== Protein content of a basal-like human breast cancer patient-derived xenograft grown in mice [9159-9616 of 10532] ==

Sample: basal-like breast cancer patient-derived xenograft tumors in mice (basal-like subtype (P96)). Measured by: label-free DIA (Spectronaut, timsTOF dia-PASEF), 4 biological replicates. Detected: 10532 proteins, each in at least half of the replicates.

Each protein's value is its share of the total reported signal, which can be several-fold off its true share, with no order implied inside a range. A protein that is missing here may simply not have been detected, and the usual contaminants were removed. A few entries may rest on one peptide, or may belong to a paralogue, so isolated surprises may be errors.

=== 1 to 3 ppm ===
gene	accession	matched species
A2ML1	A8K2U0	Homo sapiens
Abcf1	Q6P542	Mus musculus
Abcf2	Q99LE6	Mus musculus
Acp5	Q05117	Mus musculus
ACSL5	Q9ULC5	Homo sapiens
Adam9	Q61072	Mus musculus
ADAMTS1	Q9UHI8	Homo sapiens
Adamts12	Q811B3	Mus musculus
Adar	Q99MU3	Mus musculus
Adgre1	Q61549	Mus musculus
Ado	Q6PDY2	Mus musculus
ADPRH	P54922	Homo sapiens
Aebp2	Q9Z248	Mus musculus
Akap13	E9Q394	Mus musculus
Akt1	P31750	Mus musculus
AMOTL2	Q9Y2J4	Homo sapiens
Anapc4	Q91W96	Mus musculus
ANKRD11	Q6UB99	Homo sapiens
ANTXR2	P58335	Homo sapiens
Ap1g2	O88512	Mus musculus
Apaf1	O88879	Mus musculus
App	P12023	Mus musculus
Arfgef2	A2A5R2	Mus musculus
Arhgap18	Q8K0Q5	Mus musculus
Arhgef10	Q8C033	Mus musculus
Arhgef18	Q6P9R4	Mus musculus
ARID4A	P29374	Homo sapiens
Arl2	Q9D0J4	Mus musculus
Armc10	Q9D0L7	Mus musculus
Arpc2	Q9CVB6	Mus musculus
Arpp19	P56212	Mus musculus
Atat1	Q8K341	Mus musculus
Ate1	Q9Z2A5	Mus musculus
ATF1	P18846	Homo sapiens
Atp6ap2	Q9CYN9	Mus musculus
Bag6	Q9Z1R2	Mus musculus
Baz1b	Q9Z277	Mus musculus
BICD1	Q96G01	Homo sapiens
Bid	P70444	Mus musculus
BLTP2	Q14667	Homo sapiens
Bpnt2	Q80V26	Mus musculus
Brcc3	P46737	Mus musculus
Brd4	Q9ESU6	Mus musculus
BRF1	Q92994	Homo sapiens
BTBD10	Q9BSF8	Homo sapiens
C1orf43	Q9BWL3	Homo sapiens
C6orf136	Q5SQH8	Homo sapiens
CA13	Q8N1Q1	Homo sapiens
Cactin	Q9CS00	Mus musculus
Cand2	Q6ZQ73	Mus musculus
Casp7	P97864	Mus musculus
CASTOR1	Q8WTX7	Homo sapiens
Cav2	Q9WVC3	Mus musculus
Cbl	P22682	Mus musculus
Cbr4	Q91VT4	Mus musculus
CCDC149	Q6ZUS6	Homo sapiens
Ccdc43	Q9CR29	Mus musculus
CCNDBP1	O95273	Homo sapiens
Ccs	Q9WU84	Mus musculus
Cd276	Q8VE98	Mus musculus
Cd2bp2	Q9CWK3	Mus musculus
Cd81	P35762	Mus musculus
CDCA3	Q99618	Homo sapiens
Cdk5	P49615	Mus musculus
Cdk5rap3	Q99LM2	Mus musculus
Cdkn2c	Q60772	Mus musculus
CELSR2	Q9HCU4	Homo sapiens
CENPH	Q9H3R5	Homo sapiens
CENPQ	Q7L2Z9	Homo sapiens
CENPU	Q71F23	Homo sapiens
CERS4	Q9HA82	Homo sapiens
Chaf1b	Q9D0N7	Mus musculus
Chchd2	Q9D1L0	Mus musculus
Chd4	Q6PDQ2	Mus musculus
CHI3L2	Q15782	Homo sapiens
Chil4	Q91Z98	Mus musculus
Chordc1	Q9D1P4	Mus musculus
CHSY1	Q86X52	Homo sapiens
CLTCL1	P53675	Homo sapiens
Cmya5	Q70KF4	Mus musculus
CNKSR1	Q969H4	Homo sapiens
CNST	Q6PJW8	Homo sapiens
Cog2	Q921L5	Mus musculus
Comp	Q9R0G6	Mus musculus
Coq8b	Q566J8	Mus musculus
COX10	Q12887	Homo sapiens
Cox17	P56394	Mus musculus
Cpsf1	Q9EPU4	Mus musculus
Crnkl1	P63154	Mus musculus
Cryab	P23927	Mus musculus
Cryzl2	Q3UNZ8	Mus musculus
Ctr9	Q62018	Mus musculus
Cwc27	Q3TKY6	Mus musculus
Cybc1	Q3TYS2	Mus musculus
CYLD	Q9NQC7	Homo sapiens
CYTH1	Q15438	Homo sapiens
Ddx19a	Q61655	Mus musculus
Ddx42	Q810A7	Mus musculus
Degs1	O09005	Mus musculus
DEGS2	Q6QHC5	Homo sapiens
Dennd1a	Q8K382	Mus musculus
DENND1B	Q6P3S1	Homo sapiens
Dhrs4	Q99LB2	Mus musculus
Diaph2	O70566	Mus musculus
Dip2b	Q3UH60	Mus musculus
DNAH10	Q8IVF4	Homo sapiens
Dnajc1	Q61712	Mus musculus
Dock6	Q8VDR9	Mus musculus
DOLPP1	Q86YN1	Homo sapiens
DOP1A	Q5JWR5	Homo sapiens
DPY19L3	Q6ZPD9	Homo sapiens
DST	Q03001	Homo sapiens
Dtd2	Q8BHA3	Mus musculus
Dtymk	P97930	Mus musculus
EEF1AKMT1	Q8WVE0	Homo sapiens
EEIG2	Q5T8I3	Homo sapiens
EEPD1	Q7L9B9	Homo sapiens
Eif2b5	Q8CHW4	Mus musculus
Eln	P54320	Mus musculus
ELOB	Q15370	Homo sapiens
Elp4	Q9ER73	Mus musculus
Emb	P21995	Mus musculus
Enpp4	Q8BTJ4	Mus musculus
ENTPD3	O75355	Homo sapiens
ERCC8	Q13216	Homo sapiens
ERICH1	Q86X53	Homo sapiens
EVI5	O60447	Homo sapiens
Evl	P70429	Mus musculus
Exosc3	Q7TQK4	Mus musculus
FADD	Q13158	Homo sapiens
FAM107A	O95990	Homo sapiens
FAM180A	Q6UWF9	Homo sapiens
FAM76A	Q8TAV0	Homo sapiens
FAM89B	Q8N5H3	Homo sapiens
Fam91a1	Q3UVG3	Mus musculus
Fbp1	Q9QXD6	Mus musculus
Fen1	P39749	Mus musculus
FHIP2B	Q86V87	Homo sapiens
Fip1l1	Q9D824	Mus musculus
Flad1	Q8R123	Mus musculus
FMNL1	O95466	Homo sapiens
FOXJ2	Q9P0K8	Homo sapiens
FREM2	Q5SZK8	Homo sapiens
Fto	Q8BGW1	Mus musculus
FUNDC1	Q8IVP5	Homo sapiens
GAB3	Q8WWW8	Homo sapiens
GASK1A	Q9UFP1	Homo sapiens
GCNT1	Q02742	Homo sapiens
Gcsh	Q91WK5	Mus musculus
GET1	O00258	Homo sapiens
Get3	O54984	Mus musculus
Get4	Q9D1H7	Mus musculus
GGACT	Q9BVM4	Homo sapiens
Ggt5	Q9Z2A9	Mus musculus
Gla	P51569	Mus musculus
GLMP	Q8WWB7	Homo sapiens
GM2A	P17900	Homo sapiens
Gphn	Q8BUV3	Mus musculus
GPN3	Q9UHW5	Homo sapiens
GPRASP2	Q96D09	Homo sapiens
GRHL3	Q8TE85	Homo sapiens
GSTM4	Q03013	Homo sapiens
Gtf2f1	Q3THK3	Mus musculus
H1-1	P43275	Mus musculus
H1-1	Q02539	Homo sapiens
Hacd3	Q8K2C9	Mus musculus
Hddc3	Q9D114	Mus musculus
Hdhd5	Q91WM2	Mus musculus
HMMR	O75330	Homo sapiens
HPS4	Q9NQG7	Homo sapiens
Hsdl2	Q2TPA8	Mus musculus
HSP90AA2P	Q14568	Homo sapiens
Htatsf1	Q8BGC0	Mus musculus
HYCC2	Q8IXS8	Homo sapiens
Idh3a	Q9D6R2	Mus musculus
IFT43	Q96FT9	Homo sapiens
Igf2bp2	Q5SF07	Mus musculus
Impdh1	P50096	Mus musculus
Inppl1	Q6P549	Mus musculus
Itgax	Q9QXH4	Mus musculus
ITIH1	P19827	Homo sapiens
Junb	P09450	Mus musculus
KANK4	Q5T7N3	Homo sapiens
KANSL2	Q9H9L4	Homo sapiens
KANSL3	Q9P2N6	Homo sapiens
KDELR3	O43731	Homo sapiens
KIAA0513	O60268	Homo sapiens
Kif15	Q6P9L6	Mus musculus
Klc1	O88447	Mus musculus
KLK10	O43240	Homo sapiens
Kpna3	O35344	Mus musculus
KREMEN2	Q8NCW0	Homo sapiens
KRTCAP3	Q53RY4	Homo sapiens
KYAT1	Q16773	Homo sapiens
LAMB3	Q13751	Homo sapiens
Larp4b	Q6A0A2	Mus musculus
Ldah	Q8BVA5	Mus musculus
LENG1	Q96BZ8	Homo sapiens
Limch1	Q3UH68	Mus musculus
LIMD2	Q9BT23	Homo sapiens
LMBRD2	Q68DH5	Homo sapiens
Lpcat2	Q8BYI6	Mus musculus
LRP10	Q7Z4F1	Homo sapiens
LRRC42	Q9Y546	Homo sapiens
Lsm14a	Q8K2F8	Mus musculus
Lyar	Q08288	Mus musculus
Lyrm4	Q8K215	Mus musculus
MACROD2	A1Z1Q3	Homo sapiens
Mad1l1	Q9WTX8	Mus musculus
Maob	Q8BW75	Mus musculus
Map1a	Q9QYR6	Mus musculus
MAP3K5	Q99683	Homo sapiens
Mark3	Q03141	Mus musculus
Masp2	Q91WP0	Mus musculus
MAST3	O60307	Homo sapiens
MCUB	Q9NWR8	Homo sapiens
MDM4	O15151	Homo sapiens
METTL25	Q8N6Q8	Homo sapiens
MFHAS1	Q9Y4C4	Homo sapiens
Mfn2	Q80U63	Mus musculus
MFSD8	Q8NHS3	Homo sapiens
MGAT4A	Q9UM21	Homo sapiens
Mgst1	Q91VS7	Mus musculus
Mia2	Q91ZV0	Mus musculus
MICAL2	O94851	Homo sapiens
MIS18BP1	Q6P0N0	Homo sapiens
MLLT11	Q13015	Homo sapiens
MMS22L	Q6ZRQ5	Homo sapiens
Mon2	Q80TL7	Mus musculus
MPC1	Q9Y5U8	Homo sapiens
Mpi	Q924M7	Mus musculus
Mrps15	Q9DC71	Mus musculus
Mrps23	Q8VE22	Mus musculus
MTERF4	Q7Z6M4	Homo sapiens
MTHFSD	Q2M296	Homo sapiens
Mtmr2	Q9Z2D1	Mus musculus
Mtor	Q9JLN9	Mus musculus
Mtrex	Q9CZU3	Mus musculus
MTRF1	O75570	Homo sapiens
Myadm	O35682	Mus musculus
Mybph	P70402	Mus musculus
Myd88	P22366	Mus musculus
Myl4	P09541	Mus musculus
Myo1f	P70248	Mus musculus
N4BP2	Q86UW6	Homo sapiens
Nadk	P58058	Mus musculus
NAGPA	Q9UK23	Homo sapiens
Nbeal2	Q6ZQA0	Mus musculus
Nck1	Q99M51	Mus musculus
Ncor2	Q9WU42	Mus musculus
Ndufa5	Q9CPP6	Mus musculus
Ndufs5	Q99LY9	Mus musculus
Nefh	P19246	Mus musculus
NEK1	Q96PY6	Homo sapiens
NEK6	Q9HC98	Homo sapiens
NEO1	Q92859	Homo sapiens
Nfatc2	Q60591	Mus musculus
NFATC4	Q14934	Homo sapiens
Nhp2	Q9CRB2	Mus musculus
NHSL2	Q5HYW2	Homo sapiens
Nit1	Q8VDK1	Mus musculus
Nnmt	O55239	Mus musculus
Nol11	Q8BJW5	Mus musculus
Nol3	Q9D1X0	Mus musculus
Nsd3	Q6P2L6	Mus musculus
NSUN3	Q9H649	Homo sapiens
Ntmt1	Q8R2U4	Mus musculus
Nubp1	Q9R060	Mus musculus
Nudcd2	Q9CQ48	Mus musculus
Nudt2	P56380	Mus musculus
Nup155	Q99P88	Mus musculus
Nup43	P59235	Mus musculus
Nup54	Q8BTS4	Mus musculus
Os9	Q8K2C7	Mus musculus
Osbpl9	A2A8Z1	Mus musculus
P2RX4	Q99571	Homo sapiens
P4HTM	Q9NXG6	Homo sapiens
PABIR2	Q7Z309	Homo sapiens
Pacs2	Q3V3Q7	Mus musculus
Paip1	Q8VE62	Mus musculus
Palm	Q9Z0P4	Mus musculus
PARP10	Q53GL7	Homo sapiens
Parp10	Q8CIE4	Mus musculus
Pcna	P17918	Mus musculus
Pcyox1l	Q8C7K6	Mus musculus
PDE5A	O76074	Homo sapiens
Pdpr	Q7TSQ8	Mus musculus
PDZK1	Q5T2W1	Homo sapiens
PEX11G	Q96HA9	Homo sapiens
Pgam5	Q8BX10	Mus musculus
PGBD2	Q6P3X8	Homo sapiens
Pgk2	P09041	Mus musculus
Phactr4	Q501J7	Mus musculus
PHKG1	Q16816	Homo sapiens
Phldb2	Q8K1N2	Mus musculus
Pik3ap1	Q9EQ32	Mus musculus
Pip5kl1	Q6U7H8	Mus musculus
PITPNM1	O00562	Homo sapiens
PKIB	Q9C010	Homo sapiens
Plau	P06869	Mus musculus
Plekha6	Q7TQG1	Mus musculus
PLEKHF1	Q96S99	Homo sapiens
PLEKHO2	Q8TD55	Homo sapiens
PLSCR1	O15162	Homo sapiens
PLXNA3	P51805	Homo sapiens
PMS2CL	Q68D20	Homo sapiens
PMS2P11	Q13670	Homo sapiens
Pnpt1	Q8K1R3	Mus musculus
POLD4	Q9HCU8	Homo sapiens
Ppp1r11	Q8K1L5	Mus musculus
Ppp1r12c	Q3UMT1	Mus musculus
Prkab2	Q6PAM0	Mus musculus
PRNP	P04156	Homo sapiens
PROM1	O43490	Homo sapiens
Prp4k	Q61136	Mus musculus
Prpsap2	Q8R574	Mus musculus
PRSS33	Q8NF86	Homo sapiens
PSD4	Q8NDX1	Homo sapiens
PTGS2	P35354	Homo sapiens
Ptpn11	P35235	Mus musculus
Ptpn12	P35831	Mus musculus
Ptpra	P18052	Mus musculus
Ptprj	Q64455	Mus musculus
Pus7	Q91VU7	Mus musculus
Pym1	Q8CHP5	Mus musculus
Q6ZSR6	Q6ZSR6	Homo sapiens
Rab23	P35288	Mus musculus
Rab27b	Q99P58	Mus musculus
Rabl6	Q5U3K5	Mus musculus
RADIL	Q96JH8	Homo sapiens
RAP1GAP2	Q684P5	Homo sapiens
RBM48	Q5RL73	Homo sapiens
Rbp7	Q9EPC5	Mus musculus
Rfc3	Q8R323	Mus musculus
RFFL	Q8WZ73	Homo sapiens
RHOD	O00212	Homo sapiens
Rimoc1	Q8BR90	Mus musculus
RIN3	Q8TB24	Homo sapiens
RIPOR1	Q6ZS17	Homo sapiens
Rmdn3	Q3UJU9	Mus musculus
Rnasel	Q05921	Mus musculus
ROPN1B/ROPN1	Q9BZX4	Homo sapiens
RPS6KC1	Q96S38	Homo sapiens
Rrm2b	Q6PEE3	Mus musculus
Sash1	P59808	Mus musculus
SAYSD1	Q9NPB0	Homo sapiens
SBF2	Q86WG5	Homo sapiens
SCAND1	P57086	Homo sapiens
Scrn2	Q8VCA8	Mus musculus
Sdhc	Q9CZB0	Mus musculus
SDR16C5	Q8N3Y7	Homo sapiens
Sec14l4	Q8R0F9	Mus musculus
Sec23ip	Q6NZC7	Mus musculus
Sel1l	Q9Z2G6	Mus musculus
Septin5	Q9Z2Q6	Mus musculus
Serhl	Q9EPB5	Mus musculus
SERPINB9	P50453	Homo sapiens
Set	Q9EQU5	Mus musculus
Sfxn2	Q925N2	Mus musculus
SH3BGR	P55822	Homo sapiens
SH3YL1	Q96HL8	Homo sapiens
Shoc2	O88520	Mus musculus
SHQ1	Q6PI26	Homo sapiens
Sil1	Q9EPK6	Mus musculus
SLC18B1	Q6NT16	Homo sapiens
SLC25A16	P16260	Homo sapiens
SLC25A29	Q8N8R3	Homo sapiens
SLC39A1	Q9NY26	Homo sapiens
SLC41A3	Q96GZ6	Homo sapiens
SLC9A6	Q92581	Homo sapiens
SLPI	P03973	Homo sapiens
Smarcc1	P97496	Mus musculus
SMIM19	Q96E16	Homo sapiens
SMOX	Q9NWM0	Homo sapiens
Snx18	Q91ZR2	Mus musculus
SNX19	Q92543	Homo sapiens
SPIDR	Q14159	Homo sapiens
SPPL2A	Q8TCT8	Homo sapiens
Srbd1	Q497V5	Mus musculus
Srpk1	O70551	Mus musculus
Srprb	P47758	Mus musculus
Srrt	Q99MR6	Mus musculus
STAG3	Q9UJ98	Homo sapiens
Stk38	Q91VJ4	Mus musculus
Stt3b	Q3TDQ1	Mus musculus
Stub1	Q9WUD1	Mus musculus
Sun1	Q9D666	Mus musculus
Tacc2	Q9JJG0	Mus musculus
Tap2	P36371	Mus musculus
Tbc1d10b	Q8BHL3	Mus musculus
Tbc1d22a	Q8R5A6	Mus musculus
Tbc1d5	Q80XQ2	Mus musculus
TBC1D7	Q9P0N9	Homo sapiens
TCF7L1	Q9HCS4	Homo sapiens
TFDP2	Q14188	Homo sapiens
Tgfb1	P04202	Mus musculus
TGFB2	P61812	Homo sapiens
THAP4	Q8WY91	Homo sapiens
Thbs3	Q05895	Mus musculus
THEMIS2	Q5TEJ8	Homo sapiens
Thtpa	Q8JZL3	Mus musculus
TMCO6	Q96DC7	Homo sapiens
Tmed5	Q9CXE7	Mus musculus
Tmem132e	Q6IEE6	Mus musculus
TMEM79	Q9BSE2	Homo sapiens
Tmlhe	Q91ZE0	Mus musculus
Tmtc3	Q8BRH0	Mus musculus
TNFRSF10A	O00220	Homo sapiens
Treml1	Q8K558	Mus musculus
TRERF1	Q96PN7	Homo sapiens
Trnt1	Q8K1J6	Mus musculus
Tsen34	Q8BMZ5	Mus musculus
TSR3	Q9UJK0	Homo sapiens
TTC22	Q5TAA0	Homo sapiens
TXNDC16	Q9P2K2	Homo sapiens
Tyms	P07607	Mus musculus
UMAD1	C9J7I0	Homo sapiens
Unc45a	Q99KD5	Mus musculus
Uqcrq	Q9CQ69	Mus musculus
Usp10	P52479	Mus musculus
Usp19	Q3UJD6	Mus musculus
Usp3	Q91W36	Mus musculus
USP32	Q8NFA0	Homo sapiens
USP35	Q9P2H5	Homo sapiens
Usp9x	P70398	Mus musculus
VCAM1	P19320	Homo sapiens
Vdac1	Q60932	Mus musculus
Vps35l	Q8BWQ6	Mus musculus
Vps41	Q5KU39	Mus musculus
Vps50	Q8CI71	Mus musculus
Vps53	Q8CCB4	Mus musculus
Vwf	Q8CIZ8	Mus musculus
Wapl	Q65Z40	Mus musculus
Wasl	Q91YD9	Mus musculus
Wdfy4	E9Q2M9	Mus musculus
Wdr13	Q91V09	Mus musculus
Wdr41	Q3UDP0	Mus musculus
Wdr44	Q6NVE8	Mus musculus
Wdr91	Q7TMQ7	Mus musculus
Wrap73	Q9JM98	Mus musculus
Xpnpep3	B7ZMP1	Mus musculus
Xpo1	Q6P5F9	Mus musculus
Xpot	Q9CRT8	Mus musculus
Xrn1	P97789	Mus musculus
ZBTB7A	O95365	Homo sapiens
Zc2hc1a	Q8BJH1	Mus musculus
Zc3h15	Q3TIV5	Mus musculus
Zc3h18	Q0P678	Mus musculus
ZCCHC10	Q8TBK6	Homo sapiens
Zcchc3	Q8BPK2	Mus musculus
Zcchc8	Q9CYA6	Mus musculus
ZFHX3	Q15911	Homo sapiens
ZNF280C	Q8ND82	Homo sapiens
ZNF292	O60281	Homo sapiens
ZNF444	Q8N0Y2	Homo sapiens
ZNF532	Q9HCE3	Homo sapiens
ZNF691	Q5VV52	Homo sapiens
ZNF703	Q9H7S9	Homo sapiens